# Bos taurus VPS37C (VPS37C subunit of ESCRT-I)

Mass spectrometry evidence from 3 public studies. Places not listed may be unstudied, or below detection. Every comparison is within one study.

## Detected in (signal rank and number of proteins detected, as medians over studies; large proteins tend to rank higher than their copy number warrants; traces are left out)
embryo | rank 1200 of 1700 (1 study)
blastocyst | rank 1400 of 2000 (1 study)
testis | rank 2600 of 4400 (1 study)